Homo sapiens PMS1 (PMS1 protein homolog 1) [P54277]

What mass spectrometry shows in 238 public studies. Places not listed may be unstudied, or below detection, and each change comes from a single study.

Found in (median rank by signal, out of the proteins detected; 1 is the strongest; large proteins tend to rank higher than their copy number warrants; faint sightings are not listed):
* 2-cell embryo; #1100 of 6100 (1 study)
* chorionic villi; #580 of 1500 (1 study)
* OCI-Ly1 cells; #1300 of 7900 (1 study)
* germinal vesicle oocytes; #1500 of 6000 (1 study)
* HEK293 Flp-In cells; #1800 of 8400 (1 study)
* blastocyst; #1500 of 5800 (1 study)
* RC-K8 cells; #1900 of 7800 (1 study)
* Flp-In 293 cells; #1900 of 7700 (1 study)
* stem cell-derived cerebral organoids; #1700 of 5600 (1 study)
* prostate tumor orthograft (Homo sapiens with Mus musculus); #1300 of 3000 (1 study)
* 1321N1 cells; #2500 of 11000 (1 study)
* renal proximal tubular epithelial cells (Homo sapiens with BK polyomavirus); #2100 of 7500 (1 study)
* KBM-7 cells; #2100 of 7500 (1 study)
* Kasumi-1 cells; #1600 of 4200 (1 study)
* renal proximal tubular epithelial cells; #2300 of 7500 (1 study)
* TIG-3 cells; #2200 of 6700 (1 study)
* embryoid bodies; #2400 of 7200 (1 study)
* urothelial cells (Homo sapiens with BK polyomavirus); #2500 of 7500 (1 study)
* urothelial cells; #2600 of 7500 (1 study)
* K029A cells; #2500 of 6600 (1 study)
* JJN-3 cells; #2900 of 8400 (1 study)
* embryonic stem cells; #2700 of 7200 (5 studies, 1300 to 4600)
* LM2 cells; #2800 of 7400 (1 study)
* Mast97 cells; #3100 of 8700 (1 study)
* HT-1080 cells; #3100 of 8500 (2 studies, 2700 to 3400)
* NT2-D1 cells; #2300 of 4800 (1 study)
* hTERT RPE-1 cells; #3000 of 7800 (2 studies, 2900 to 3000)
* MM.1S cells; #3100 of 8300 (1 study)
* glioblastoma cells; #3100 of 8700 (2 studies, 1800 to 4500)
* MEL202 R625G-DEG cells; #3000 of 7900 (1 study)
* MAST109 cells; #3200 of 8700 (1 study)
* iPSC-derived cardiomyocytes; #3200 of 8600 (2 studies, 1800 to 4700)
* cultured breast cell line; #2900 of 6900 (1 study)
* osteosarcoma cells; #3000 of 7100 (1 study)
* NALM-6 cells; #3200 of 8100 (1 study)
* giant cell tumor of bone cells; #3000 of 7000 (1 study)
* COR-L24 cells; #3400 of 8500 (1 study)
* SUM159PT cells; #3000 of 6800 (2 studies, 2600 to 3400)
* NCI-H929 cells; #3400 of 8500 (1 study)
* induced pluripotent stem cells; #3300 of 7800 (12 studies, middle half 2200 to 3800)
* SH-SY5Y cells; #3500 of 8700 (7 studies, 3000 to 4700)
* hESC-derived organoids; #3300 of 7200 (1 study)
* A549-ACE2 cells; #3200 of 6300 (1 study)
* A549 cells; #3600 of 8100 (8 studies, middle half 3400 to 4200)
* A549-ACE2 cells (Homo sapiens with Severe acute respiratory syndrome coronavirus 2); #3200 of 6300 (1 study)
* bone marrow mesenchymal stem cells; #3400 of 7100 (1 study)
* A549 cells (Homo sapiens with Simian adenovirus Y25 with Severe acute respiratory syndrome coronavirus 2); #3300 of 6400 (1 study)
* iPSC-derived cardiac cells; #3400 of 6800 (1 study)
* SEM cells; #3800 of 8100 (1 study)
* lymphoma cell lines; #4000 of 9100 (1 study)
* U937 cells; #3400 of 6400 (3 studies, 2600 to 4300)
* Huh7 cells; #4300 of 10000 (2 studies, 4200 to 4500)
* A673 cells; #3400 of 6300 (1 study)
* pluripotent stem cells; #3200 of 5600 (1 study)
* Flp-In T-REx 293 cells; #3900 of 8300 (1 study)
* MDA-MB-468 cells; #4000 of 8800 (2 studies, 3500 to 4500)
* SK-MEL-28 cells; #4500 of 11000 (1 study)
* neural stem cells; #3900 of 8400 (2 studies, 3200 to 4700)
* HEK293 cells; #3900 of 8200 (7 studies, 2500 to 6100)
* kidney tubular epithelial cells; #4100 of 9200 (1 study)
* CD34+ hematopoietic stem/progenitor cells; #3600 of 7000 (1 study)
* mesenchymal stem cells; #3600 of 6900 (2 studies, 2900 to 4400)
* HAP1 cells; #3700 of 7100 (9 studies, middle half 2700 to 3800)
* MOLT-4 cells; #3500 of 6100 (1 study)
* LS180 cells; #4700 of 11000 (1 study)
* LNCaP cells; #3600 of 6600 (3 studies, 3000 to 4400)
* soleus muscle; #3400 of 5800 (1 study)
* A549 cells (Homo sapiens with Human adenovirus C serotype 5); #3400 of 5600 (1 study)
* A549 cells (Homo sapiens with Influenza A virus); #4200 of 8800 (2 studies, 4100 to 4400)
* trophectoderm-like cells; #4200 of 8600 (1 study)
* KCNR cells; #4200 of 8700 (1 study)
* NB1 cells; #4100 of 8300 (2 studies, 3500 to 4700)
* Ramos cells; #3700 of 6700 (2 studies, 3400 to 4000)
* U2OS cells; #4000 of 7700 (6 studies, 2800 to 5200)
* 1BR3-hTERT cells; #3900 of 7400 (1 study)
* iPSC-derived midbrain progenitor cells; #3800 of 6700 (1 study)
* HepG2 cells; #4200 of 8000 (8 studies, middle half 3800 to 4500)
* iPSC-derived neurons; #3700 of 6300 (2 studies, 2400 to 5000)
* NCI-H660 cells; #4500 of 9500 (1 study)
* LNCaP AI cells; #3800 of 6700 (1 study)
* Jurkat cells; #4000 of 7100 (4 studies, 1900 to 4500)
* TEX cells; #3900 of 6800 (1 study)
* AML cells; #3600 of 5700 (1 study)
* 22Rv1 cells; #3900 of 6700 (3 studies, 2600 to 4300)
* foreskin fibroblasts; #4100 of 7200 (1 study)
* tumor pericytes; #3600 of 5600 (1 study)
* HaCaT cells (Homo sapiens with Human alphaherpesvirus 1); #3600 of 5800 (1 study)
* neural progenitor cells; #4100 of 7500 (2 studies, 4100 to 4200)
* THP-1 macrophages; #4000 of 7100 (1 study)
* THP-1 macrophages (Homo sapiens with Vaccinia virus); #4100 of 7200 (1 study)
* VL-17A cells; #3800 of 6100 (1 study)
* glioma stem cells; #4500 of 8500 (2 studies, 4300 to 4800)
* PANC-1 cells; #4500 of 8200 (2 studies, 4300 to 4700)
* K562 cells; #4300 of 7400 (10 studies, middle half 3400 to 4800)
* HMy2.C1R cells; #4400 of 7700 (1 study)
* GP2d cells; #3900 of 6200 (1 study)
* VCaP cells; #4200 of 7100 (1 study)
* T-REx-293 cells; #4800 of 8900 (1 study)
* osteoblasts; #4200 of 7100 (1 study)
* BT-20 cells; #4500 of 8100 (1 study)
* SaOS-2 cells; #4300 of 7000 (1 study)
* SCaBER cells; #3700 of 5400 (1 study)
* MCF7 cells; #4700 of 8300 (5 studies, 1100 to 5500)
* U1 cells (Homo sapiens with Human immunodeficiency virus 1); #4100 of 6400 (1 study)
* placenta barrier model; #4300 of 7000 (1 study)
* DLD-1 cells; #5000 of 9300 (2 studies, 4500 to 5500)
* induced neurons; #4600 of 7800 (2 studies, 3400 to 5800)
* THP-1 cells; #4400 of 7100 (1 study)
* testis; #3900 of 5700 (1 study)
* HaCaT cells; #4800 of 8400 (3 studies, 3700 to 6600)
* pancreatic cancer cells; #4200 of 6300 (1 study)
* T24 cells; #4600 of 7700 (2 studies, 3600 to 5700)
* GAMG cells; #4300 of 6600 (1 study)
* MEG-01 cells; #4500 of 7400 (1 study)
* HEK293T cells; #4500 of 7400 (5 studies, 3900 to 6200)
* HMC3 cells; #4800 of 8200 (1 study)
* Calu-3 cells (Homo sapiens with Severe acute respiratory syndrome coronavirus 2); #4600 of 7400 (1 study)
* HT-29 cells; #5100 of 9100 (3 studies, 3700 to 5400)
* SU.86.86 cells; #4800 of 7900 (1 study)
* LS1034 cells; #4800 of 7900 (1 study)
* MDA-MB-231 cells; #5000 of 8500 (6 studies, 2600 to 6200)
* SK-N-BE(2) cells; #4500 of 6800 (2 studies, 4000 to 4900)
* iPSC-derived dopaminergic neurons; #5100 of 8800 (1 study)
* Merkel cell carcinoma xenograft tumor (Homo sapiens with Mus musculus); #5600 of 11000 (1 study)
* Ewing sarcoma cells; #4700 of 7300 (1 study)
* DAOY cells; #4600 of 7000 (1 study)
* SW620 cells; #4900 of 7900 (1 study)
* prostate cancer cells; #5400 of 9600 (1 study)
* MFM223 and MDA-MB-231 cells; #4700 of 6900 (1 study)
* cancer cell lines; #4600 of 6600 (1 study)
* T-ALL cells; #4900 of 7500 (1 study)
* ARPE-19 cells; #5200 of 8300 (1 study)
* WM239A cells; #4900 of 7200 (1 study)
* D283 Med cells; #5700 of 9600 (1 study)
* SW480 cells; #5400 of 8500 (2 studies, 4800 to 6100)
* BLM cells; #5200 of 7700 (1 study)
* BE(2)-C cells; #5200 of 7400 (1 study)
* MD55A3 cells; #5300 of 7700 (1 study)
* NCI-H2030 cells; #5400 of 7900 (1 study)
* iPSC-derived neuronal cells; #5300 of 7600 (1 study)
* SK-MEL-147 cells; #5400 of 8000 (1 study)
* HCT116 cells; #6100 of 9900 (2 studies, 6000 to 6200)
* A375 cells; #5800 of 9000 (1 study)
* lentoid bodies; #5800 of 8700 (1 study)
* ovarian tumor; #5900 of 8900 (1 study)
* mobilized peripheral blood CD34+ cells; #5800 of 8300 (1 study)
* PC-3 cells; #6000 of 9000 (1 study)

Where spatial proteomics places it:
* nucleus; U2OS cells, NCI-H1975 cells, NCI-H2009 cells, Flp-In 293 cells

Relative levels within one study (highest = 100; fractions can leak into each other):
* induced pluripotent stem cells 100, embryoid bodies 95, foreskin fibroblasts 47
* induced pluripotent stem cells 100, HT-29 cells 36, RKO cells 16
* embryonic stem cells 100, embryoid bodies 87, foreskin fibroblasts 55
* SEM cells 100, MOLT-3 cells 91, 697 cells 84, MOLT-16 cells 80, down to DND-41 cells 25
* COR-L24 cells 100, SU.86.86 cells 30, KYSE-270 cells 13
* induced pluripotent stem cells 100, HUVEC 15, iPSC-derived endothelial cells 12
* RPE1 cells 100, U2OS cells 58, HCT116 cells 29, HEK293T cells 25

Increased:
* human 22Rv1 prostate cancer cells vs human RWPE-1 benign prostate epithelial cells | 22Rv1 prostate cancer cells vs benign RWPE-1 cells, both in MEM | 1.9-fold (n=3)
* primary B cells isolated from human peripheral blood and cultured | EBV infection (2 days) vs uninfected | 2-fold (n=3)
* primary B cells isolated from human peripheral blood and cultured | EBV infection (4 days) vs uninfected | 2.9-fold (n=3)
* primary B cells isolated from human peripheral blood and cultured | EBV infection (7 days) vs uninfected | 2.5-fold (n=3)
* primary B cells isolated from human peripheral blood and cultured | EBV infection (14 days) vs uninfected | 2-fold (n=3)
* primary B cells isolated from human peripheral blood and cultured | EBV infection (28 days) vs uninfected | 2-fold (n=3)
* human HFFF-TERT fibroblasts | MG132 (from 2 h after infection) vs no MG132, in vaccinia virus infection at 12 h | 1.4-fold (n=3)
* human induced pluripotent stem cells 201B7 vs human dermal fibroblasts HDF1388 in culture | iPSC 201B7 vs parental dermal fibroblasts | 4.3-fold (n=3)
* human Jurkat T-cell leukemia cells | WH244 PROTAC (100 nM, 8 h) vs DMSO | 1.8-fold (n=2)
* human LNCaP prostate cancer cells vs human RWPE-1 benign prostate epithelial cells | LNCaP prostate cancer cells vs benign RWPE-1 cells, both in MEM | 2.2-fold (n=3)
* early-stage non-small cell lung cancer tumours | large cell neuroendocrine carcinoma vs adenocarcinoma | 1.4-fold (n=10)
* human MIA PaCa-2 pancreatic cancer cells | hydroxychloroquine vs water control | quantified only in HCQ (n=3)
* human PaTu-8902 pancreatic cancer cells | 500 nM brequinar (7 days) vs DMSO | 1.3-fold (n=3)
* human PaTu-8902 pancreatic cancer cells | 5 uM brequinar (7 days) vs DMSO | 1.5-fold (n=3)
* human RD embryonal rhabdomyosarcoma cells | STAU1 knockdown vs control | 2-fold (n=3)
* human induced pluripotent stem cell-derived retinal pigment epithelium monolayers | 48 h after enzymatic dissociation vs undissociated monolayer | 1.4-fold (n=3)

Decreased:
* human 1BR3-hTERT immortalized fibroblasts | 6 Gy irradiation (48 h) vs untreated, in PBRM1 knockout cells | 2.1-fold (n=2)
* human A549 lung carcinoma cells | cisplatin vs dimethylformamide vehicle | 1.5-fold (n=5)
* human clear cell renal cell carcinoma (ccRCC) cell line cells | STBD1 siRNA knockdown vs control siRNA | 2.1-fold (n=3)
* differentiated epithelial cells of human colon organoids grown in vitro vs stem cells of human colon organoids grown in vitro | differentiated cells vs stem cells | 1.5-fold (n=3)
* 10-week cortical organoids differentiated from human induced pluripotent stem cells vs human induced pluripotent stem cells (UCLiOO017-A-1 line) | cortical organoids (IDMA medium) vs undifferentiated iPSCs | quantified only in iPSC (n=3)
* embryoid bodies differentiated from human HS980 embryonic stem cells vs human HS980 embryonic stem cells | embryoid body differentiation vs undifferentiated stem cells | 1.4-fold (n=3)
* FACS-sorted erythroid cells from in vitro differentiation of human CD34+ hematopoietic stem and progenitor cells | polychromatophilic stage vs late basophilic stage | 1.7-fold (n=4)
* human HCC827 lung adenocarcinoma cells | gefitinib-resistant HCC827/GR vs parental HCC827 | 1.9-fold (n=3)
* human HCCLM3 hepatocellular carcinoma cells | TGFB1 (10 ng/mL, 48 h) vs untreated | quantified only in untreated (n=3)
* human HEK293 wild-type cells | hypoxia (1% O2, 1 week) vs normoxia (21% O2) | 2-fold (n=3)
* human HEK293T cells | chronic heat stress 39 °C for 1 day vs 37 °C, wild type | 1.8-fold (n=3)
* human HEK293T cells | chronic heat stress 39 °C for 4 days vs 37 °C, wild type | 2.2-fold (n=3)
* human HL-60 acute myeloid leukemia cells | venetoclax-azacitidine resistant subline vs parental | quantified only in parental (n=4)
* proliferative early-passage human IMR90 lung fibroblasts | Inflachromene (5 days) vs untreated | 2.2-fold (n=3)
* proliferative early-passage human IMR90 lung fibroblasts | DMAG-17 (3 days) vs untreated | 3.7-fold (n=3)
* proliferative early-passage human IMR90 lung fibroblasts | serum starvation (0.01% FBS, 1 day) vs complete medium | 1.6-fold (n=3)
* proliferative early-passage human IMR90 lung fibroblasts | hydrogen peroxide (2 h, lysed 24 h later) vs untreated | 1.7-fold (n=3)
* induced hepatocytes differentiated from human iPSCs in culture vs human induced pluripotent stem cells | induced hepatocytes vs iPSCs, both control | quantified only in iPSC control (n=5)
* human hiPSC-derived Ngn2-induced neurons vs human hiPSCs | Ngn2-induced neurons (18 days) vs hiPSCs | 8.3-fold (n=2)
* H9 human embryonic stem cells differentiating into induced neurons by NGN2 induction | day 2 vs day 0 of neuronal differentiation | 1.5-fold (n=2)
* H9 human embryonic stem cells differentiating into induced neurons by NGN2 induction | day 4 vs day 0 of neuronal differentiation | 1.8-fold (n=2)
* H9 human embryonic stem cells differentiating into induced neurons by NGN2 induction | day 6 vs day 0 of neuronal differentiation | 1.8-fold (n=2)
* H9 human embryonic stem cells differentiating into induced neurons by NGN2 induction | day 8 vs day 0 of neuronal differentiation | 2.2-fold (n=2); this study has 2 more such comparisons
* human iPSC-derived NGN2-induced glial-free excitatory neurons (igNeurons) differentiated from iPSCs | day 40 neurons vs undifferentiated iPSCs | 4.7-fold (n=3)
* human iPSC-derived cells carrying doxycycline-inducible NGN2, cultured feeder-free | day 7 of neuronal induction vs undifferentiated iPSCs | 4.3-fold (n=3)
* human iPSC-derived cells carrying doxycycline-inducible NGN2, cultured feeder-free | day 14 of neuronal induction vs undifferentiated iPSCs | 4.2-fold (n=3)
* human iPSC-derived cardiomyocytes | day 60 vs day 5 of maturation, cTnC D65A mutant | 3-fold (n=3)
* human iPSC-derived endothelial cells vs human induced pluripotent stem cells | iPSC-derived endothelial cells (day 21) vs undifferentiated iPSCs | 6.5-fold (n=3)
* human induced pluripotent stem cells differentiated into keratinocytes in culture | day 17 of differentiation vs day 0 | 3.1-fold (n=5)
* human KOLF2.1J iPSCs differentiated into neurons in culture | day 7 of neuronal differentiation vs undifferentiated iPSCs | 2.7-fold (n=5)
* human KOLF2.1J iPSCs differentiated into neurons in culture | day 10 of neuronal differentiation vs undifferentiated iPSCs | 3.1-fold (n=5)
* human NGN3-inducible iPSC-derived neurons (NGN3m line) differentiated in culture | day 3 vs day 0 of doxycycline-induced NGN3 differentiation | 1.9-fold (n=3)
* human NGN3-inducible iPSC-derived neurons (NGN3m line) differentiated in culture | day 5 vs day 0 of doxycycline-induced NGN3 differentiation | 6-fold (n=3)
* human NGN3-inducible iPSC-derived neurons (NGN3m line) differentiated in culture | day 5 vs day 3 of doxycycline-induced NGN3 differentiation | 3.1-fold (n=3)
* human Ff-I01 iPSCs differentiated into hepatocyte-like cells in 2D culture | day 4 of differentiation vs day 0 iPSCs | 1.8-fold (n=2)
* human Ff-I01 iPSCs differentiated into hepatocyte-like cells in 2D culture | day 7 of differentiation vs day 0 iPSCs | 2.3-fold (n=3)
* human Ff-I01 iPSCs differentiated into hepatocyte-like cells in 2D culture | day 9 of differentiation vs day 0 iPSCs | 3.2-fold (n=3)
* human Ff-I01 iPSCs differentiated into hepatocyte-like cells in 2D culture | day 11 of differentiation vs day 0 iPSCs | 3.8-fold (n=3); this study has 3 more such comparisons
* human K029A melanoma cells | pitavastatin (24 h) vs DMSO, in BRAF-inhibitor resistant cells | 1.4-fold (n=3)
* chronically BRAF-inhibitor adapted human K029A melanoma cells | pitavastatin (24 h) vs DMSO, in LacZ-expressing cells | 1.4-fold (n=3)
* NP-40-soluble proteins of human K562 cells | heat shock (0 h recovery) vs mock shock | 1.6-fold (n=3)
* immortalized human KM155C25 skeletal muscle satellite cells | differentiation day 1 (24 h) vs proliferating myoblasts (day -1) | 1.4-fold (n=3)
* immortalized human KM155C25 skeletal muscle satellite cells | differentiation day 3 (72 h) vs proliferating myoblasts (day -1) | 1.3-fold (n=3)
* immortalized human KM155C25 skeletal muscle satellite cells | differentiation day 4 (96 h) vs proliferating myoblasts (day -1) | 1.5-fold (n=3)
* human LNCaP cells grown in charcoal-stripped serum medium | 10 nM R1881 vs ethanol vehicle | 2.4-fold (n=3)
* human LNCaP cells | compound T (48 h) vs DMSO | 4.4-fold (n=3)
* human LUHMES cells differentiated towards neurons in culture | day 15 of differentiation vs day 0, wild type | 2.4-fold (n=3)
* human MM.1S multiple myeloma cells | YKL-06-102 (24 h) vs DMSO | 1.3-fold (n=2)
* human MOLM-14 acute myeloid leukemia cells | crenolanib plus HPI-1 combination vs DMSO control | 1.4-fold (n=3)
* human N/TERT keratinocytes grown on fibronectin-coated dishes for 96 h | HPV8 E7 expression vs empty vector | quantified only in Empty vector (n=6)
* pancreatic cells differentiated in vitro from human embryonic stem cell line HUES8 | day 59 duct-like organoids vs day 13 pancreatic progenitors | 2.5-fold (n=3)
* human PC3 cells | compound T (48 h) vs DMSO | 1.8-fold (n=3)
* human RD-ES Ewing sarcoma cells with doxycycline-inducible EWSR1-FLI1 shRNA | doxycycline-induced EWSR1-FLI1 knockdown vs untreated | 1.6-fold (n=3)
* human ReNcell neural stem cells differentiated into neurons | day 3 vs day 0 of neuronal induction, 2D culture | 2.7-fold (n=2)
* human ReNcell neural stem cells differentiated into neurons | day 8 vs day 0 of neuronal induction, 2D culture | 3-fold (n=2)
* human ReNcell neural stem cells differentiated into neurons | day 18 vs day 0 of neuronal induction, 2D culture | 2.6-fold (n=2)
* human ReNcell neural stem cells differentiated into neurons | day 3 vs day 0 of neuronal induction, 3D culture | 1.8-fold (n=2); this study has 2 more such comparisons
* human SH-SY5Y neuroblastoma cells | differentiated vs undifferentiated, wild type | 1.6-fold (n=3)
* human SH-SY5Y neuroblastoma cells | FT671 vs DMSO, undifferentiated | 1.8-fold (n=3)
* human SH-SY5Y neuroblastoma cells | differentiation for 10 days vs undifferentiated, wild type | 2.4-fold (n=3)
* human SW1222 colorectal cancer cells | hypoxia vs normoxia, both at pH 6.4 | 1.9-fold (n=3)
* human SW1222 colorectal cancer cells | acidic pH 6.4 vs pH 7.4, both in hypoxia | 1.5-fold (n=3)
* human VL-17A cells (HepG2 derivative overexpressing alcohol dehydrogenase and CYP2E1) | 100 mM ethanol for 48 h vs untreated | 1.5-fold (n=5)
* human WaGa Merkel cell carcinoma cells | TA shRNA knockdown vs no knockdown, both with doxycycline for 9 days | 2.1-fold (n=3)

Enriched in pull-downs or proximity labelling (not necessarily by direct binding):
* streptavidin pull-downs of biotinylated proteins from human A375 melanoma cells expressing miniTurbo-tagged SOX10 vs streptavidin pull-downs of biotinylated proteins from human A375 melanoma cells expressing nuclear-localized miniTurbo | N-terminal miniTurbo-SOX10 pull-down vs NLS-miniTurbo control | 2.1-fold (n=3)
* streptavidin pull-downs of biotinylated proteins from human AD-293 cells transiently expressing BirA* fusions, grown with biotin | BirA*-TLK2 pull-down vs BirA* alone | 2.1-fold (n=9)
* streptavidin pull-downs of biotinylated proteins from human cells with doxycycline-inducible TurboID fusions | RAF1 catalytic domain-TurboID vs GFP-TurboID, both amino acid starved for 30 min | 2.8-fold (n=3)
* anti-EZH1 pull-downs from human fibroblasts vs anti-IgG pull-downs from human fibroblasts | EZH1 pull-down vs IgG control, quiescent cells | quantified only in Quiescent EZH1 (n=3)
* streptavidin BioID pull-downs from human HEK293 T-REx Flp-In cells | BirA*-FTO pull-down vs NLS-BirA* | 2.1-fold (n=4)
* BioID proximity-labeling pull-downs from human Flp-In T-REx 293 cells | BirA-ADAR1 p110 vs BirA-GFP, both poly(I:C) treated | quantified only in p110 poly(I:C) (n=3)
* streptavidin pull-downs of biotinylated proteins from human HAP1 cells | TurboID-PARP7 pull-down vs parental cells without TurboID | 69-fold (n=3)
* anti-FLAG pull-downs from human Flp-In T-REx HEK293 cells inducibly expressing V5-FLAG-tagged GCase or empty vector | wild-type GCase pull-down vs empty vector control | 3.5-fold (n=2)
* anti-FLAG pull-downs from human Flp-In T-REx HEK293 cells inducibly expressing V5-FLAG-tagged GCase or empty vector | L444P GCase pull-down vs empty vector control | 4-fold (n=2)
* GFP-Trap pull-downs from nuclear-enriched extracts of human HEK293 Flp-In T-REx cells | eGFP-FAN1 pull-down vs parental cells without GFP-FAN1 | quantified only in eGFP-FAN1 bait (n=4)
* streptavidin pull-downs from human RCC4 clear cell renal carcinoma cells expressing TurboID fusions | HILPDA-TurboID pull-down vs NES-TurboID pull-down | 20-fold (n=2)
* streptavidin pull-downs of biotinylated proteins from human RKO cells expressing TurboID-TRIM52 vs streptavidin pull-downs of biotinylated proteins from human RKO cells expressing TurboID-EGFP | TurboID-TRIM52 pull-down vs TurboID-EGFP pull-down, both untreated | 2.1-fold (n=3)
* streptavidin pull-downs from human RPMI8226 cells expressing TurboID-CSN5 | TurboID-CSN5 with biotin vs without biotin | 6.9-fold (n=3)
* streptavidin pull-downs from human U2OS cell lines stably expressing TurboID constructs | TurboID-PML wild type vs TurboID alone | 3.3-fold (n=3)
* streptavidin pull-downs from human U2OS cell lines stably expressing TurboID constructs | TurboID-PML 3MAS mutant vs TurboID alone | 4.4-fold (n=3)
* streptavidin pull-downs from human U2OS cell lines stably expressing TurboID constructs | TurboID-PML wild type vs TurboID alone, both with arsenic trioxide | 15-fold (n=3)

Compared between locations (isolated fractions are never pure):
* Homo sapiens | fibroblasts vs iPSCs | 2.1-fold lower (n=3)
* Homo sapiens | foreskin fibroblasts vs H9 embryonic stem cells | 1.8-fold lower (n=3)
* Homo sapiens | foreskin fibroblasts vs HS980 embryonic stem cells | 1.6-fold lower (n=3)
* Homo sapiens HEK293F cells | nuclear fraction vs cytoplasmic fraction | 3.9-fold higher (n=4)
* Homo sapiens | HLE cells vs PH5CH hepatocytes | 1.7-fold higher (n=3)
* Homo sapiens | HT-29 cells vs iPSCs | 2.7-fold lower (n=3)
* Homo sapiens | HUVECs vs iPSCs | 6-fold lower (n=3)
* Homo sapiens | RKO cells vs iPSCs | 6.1-fold lower (n=3)

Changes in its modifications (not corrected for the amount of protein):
* K163 acetylation (P54277): human HAP1 cells | MS-275 (3 µM, 24 h) vs untreated | 1.6-fold higher (n=3)
* K522 acetylation (P54277): human HAP1 cells | MS-275 (3 µM, 24 h) vs untreated | 1.4-fold higher (n=3)
* S673 phosphorylation (P54277): human BL-2 Burkitt lymphoma cells | 30 min anti-IgM stimulation vs unstimulated, both with DMSO solvent | 1.9-fold higher (n=2)